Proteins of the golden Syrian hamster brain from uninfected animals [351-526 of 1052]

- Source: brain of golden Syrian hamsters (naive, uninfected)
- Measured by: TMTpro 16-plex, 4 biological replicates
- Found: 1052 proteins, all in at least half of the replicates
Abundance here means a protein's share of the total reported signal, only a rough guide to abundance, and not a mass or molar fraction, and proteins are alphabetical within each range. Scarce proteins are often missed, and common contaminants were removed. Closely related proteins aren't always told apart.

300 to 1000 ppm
- BAIAP2 BAR/IMD domain-containing adapter protein 2
- CgPICR_000545
- CgPICR_000781 Dynamin GTPase
- CgPICR_001125 Complex I-B14.5a
- CgPICR_001325
- CgPICR_001441
- CgPICR_001625 ACTC1
- CgPICR_001755 Complex I-30kD
- CgPICR_001873 CCT-theta
- CgPICR_002164 RNA helicase
- CgPICR_002331
- CgPICR_003162 Vesicle-fusing ATPase
- CgPICR_003339 Dynein light chain
- CgPICR_003610 Complement component 1 Q subcomponent-binding protein, mitochondrial
- CgPICR_003628 Proteasome subunit beta
- CgPICR_003648 DLG4
- CgPICR_003686 Sodium/potassium-transporting ATPase subunit beta
- CgPICR_003868
- CgPICR_004067
- CgPICR_004281 60S ribosomal protein L31
- CgPICR_004512 EWSR1
- CgPICR_004586
- CgPICR_004630
- CgPICR_005246 Peptidyl-prolyl cis-trans isomerase
- CgPICR_005836
- CgPICR_006384
- CgPICR_006396 HADHB
- CgPICR_006474 14-3-3 protein theta
- CgPICR_006995 YBX1
- CgPICR_007050 Hippocalcin-like protein 4
- CgPICR_007108
- CgPICR_007343 Succinate dehydrogenase [ubiquinone] iron-sulfur subunit, mitochondrial
- CgPICR_008252 Reticulon
- CgPICR_008671 Non-specific serine/threonine protein kinase
- CgPICR_009392 Guanine nucleotide-binding protein subunit gamma
- CgPICR_009572 GST class-pi
- CgPICR_009573 NADH dehydrogenase [ubiquinone] flavoprotein 1, mitochondrial
- CgPICR_009674 H-RAS
- CgPICR_010057
- CgPICR_010268
- CgPICR_010475
- CgPICR_010733 Polyadenylate-binding protein
- CgPICR_010832
- CgPICR_011328
- CgPICR_011440
- CgPICR_012037
- CgPICR_012260
- CgPICR_012352 Tubulin beta chain
- CgPICR_012486 SPTAN1
- CgPICR_013036 Mitochondrial import inner membrane translocase subunit
- CgPICR_013200 Beta-1 metal-binding globulin
- CgPICR_013201
- CgPICR_013335 CSPG5
- CgPICR_013671
- CgPICR_014404
- CgPICR_015004 Galectin
- CgPICR_015320 Cadherin-2
- CgPICR_015703
- CgPICR_015717 Calcium-transporting ATPase
- CgPICR_015915
- CgPICR_015958 D-dopachrome decarboxylase
- CgPICR_016022 Pyridoxal kinase
- CgPICR_016044
- CgPICR_016063
- CgPICR_016324 Phosphoinositide 5-phosphatase
- CgPICR_017056
- CgPICR_017211
- CgPICR_017240 Eukaryotic translation initiation factor 4H
- CgPICR_018350 Guanine nucleotide-binding protein subunit gamma
- CgPICR_018401 Prohibitin
- CgPICR_018598
- CgPICR_018692
- CgPICR_018744 Aminopeptidase
- CgPICR_019004
- CgPICR_019436 E3 ubiquitin-protein ligase PPP1R11
- CgPICR_019892 NFU1 iron-sulfur cluster scaffold homolog, mitochondrial
- CgPICR_019894
- CgPICR_020031
- CgPICR_020104
- CgPICR_020567 Complex I-B18
- CgPICR_020719 Peptidyl-prolyl cis-trans isomerase
- CgPICR_021321
- Cnpy2 Canopy FGF signaling regulator 2
- Ermn Ermin
- Gabarapl2 Gamma-aminobutyric acid receptor-associated protein-like 2
- Gnai1 Guanine nucleotide binding protein alpha inhibiting 1
- H671_1g1559 Dynactin subunit 2-like isoform 1
- H671_1g1870 Protein lin-7 homolog
- H671_1g2859 Glutathione S-transferase
- H671_1g3498 Phosphate carrier protein
- H671_2g5922 GTP-binding nuclear protein Ran
- H671_2g6045 Band 4.1-like protein 2
- H671_3g9054 Mitogen-activated protein kinase
- H671_3g9140 Ketimine reductase mu-crystallin
- H671_3g9524 UV excision repair protein RAD23
- H671_3g9663 Elongation factor 1-gamma
- H671_3g9665 Guanine deaminase
- H671_4g11474 Heat-and acid-stable phosphoprotein
- H671_4g11507 Calcium-transporting ATPase
- H671_4g11735 Mitogen-activated protein kinase
- H671_5g14943 Proteasome subunit alpha type
- H671_7g18194 Nucleoside diphosphate kinase
- HMGCS1 Hydroxymethylglutaryl-CoA synthase, cytoplasmic
- HSPH1 Heat shock protein 105 kDa
- Htra2 Serine protease HTRA2, mitochondrial
- I79_000004 ATP synthase subunit gamma
- I79_000029 ATP-dependent 6-phosphofructokinase
- I79_000934 5'(3')-deoxyribonucleotidase, cytosolic type
- I79_001267 Calcium-binding mitochondrial carrier protein Aralar1
- I79_004332 Heat shock 70 kDa protein 4
- I79_004352 Heterogeneous nuclear ribonucleoprotein A/B
- I79_004955 Nuclear ubiquitous casein and cyclin-dependent kinases substrate
- I79_005508 Peptide-methionine (R)-S-oxide reductase
- I79_005909 Peptidyl-prolyl cis-trans isomerase
- I79_006652 Acyl-peptide hydrolase
- I79_006659 Transforming protein RhoA
- I79_006854 Autoimmune regulator
- I79_007179 Neurochondrin
- I79_007867 Hemoglobin subunit alpha
- I79_007947 Hydroxyacylglutathione hydrolase, mitochondrial
- I79_007948 Fumarylacetoacetate hydrolase domain-containing protein 1
- I79_008574 Rho-related GTP-binding protein RhoB
- I79_008975 Neuroplastin
- I79_009009 Oxidation resistance protein 1
- I79_009891 Stathmin
- I79_009897 Uncharacterized protein C20orf135-like
- I79_010950 Amino acid transporter
- I79_011505 Endophilin-A1
- I79_011518 Lactoylglutathione lyase
- I79_012127 Histidine triad nucleotide-binding protein 2
- I79_012331 Clusterin
- I79_012984 V-type proton ATPase subunit E 1
- I79_013472 Nascent polypeptide-associated complex subunit alpha, muscle-specific form
- I79_013963 Neural cell adhesion molecule L1
- I79_015272 Superoxide dismutase
- I79_015306 Tubulin alpha chain
- I79_015421 Ras-related protein Rab-2B
- I79_015602 Ras-related protein Rab-14
- I79_015938 Coiled-coil-helix-coiled-coil-helix domain-containing protein 10, mitochondrial
- I79_015996 Serine/threonine-protein phosphatase 2A 55 kDa regulatory subunit B
- I79_016446 Heat shock 70 kDa protein 1A
- I79_016530 V-type proton ATPase subunit
- I79_016554 Serine/threonine-protein phosphatase
- I79_016765 Homer protein-like 1
- I79_016807 Acetyl-CoA acetyltransferase, mitochondrial
- I79_017410 Sulfated glycoprotein 1
- I79_017655 Coiled-coil-helix-coiled-coil-helix domain-containing protein 2, mitochondrial
- I79_017805 Eukaryotic translation initiation factor 4 gamma 1
- I79_018099 Beta-soluble NSF attachment protein
- I79_018128 Calponin
- I79_018150 Complex I-23kD
- I79_019118 ADP-ribosylation factor 3
- I79_019744 Peptidylprolyl isomerase
- I79_020123 Protein kinase C beta type
- I79_020214 Proteasome subunit alpha type
- I79_021140 Cytochrome b5
- I79_022885 Nectin-1
- I79_022895 60S ribosomal protein L23a
- I79_023209 Isocitrate dehydrogenase
- I79_023302 Dimethylargininase
- I79_023776 Acyl carrier protein
- I79_024049 Noelin
- I79_024681 cAMP-regulated phosphoprotein 19
- LOC113837959 Apolipoprotein E
- Lxn Latexin
- Mif Macrophage migration inhibitory factor
- Ndufa4 Cytochrome c oxidase subunit NDUFA4
- PAFAH1B1 Platelet-activating factor acetylhydrolase IB subunit alpha
- Pcbp1 Poly(rC)-binding protein 1
- Q99PF7 40S ribosomal protein S28
- Rab5c small monomeric GTPase
- Rab7a Ras-related protein Rab-7a
- SUCLG1 Succinate--CoA ligase
- Sv2a Synaptic vesicle glycoprotein 2A
- Tpm2 Tropomyosin 2, beta
- Uba1 Ubiquitin-activating enzyme E1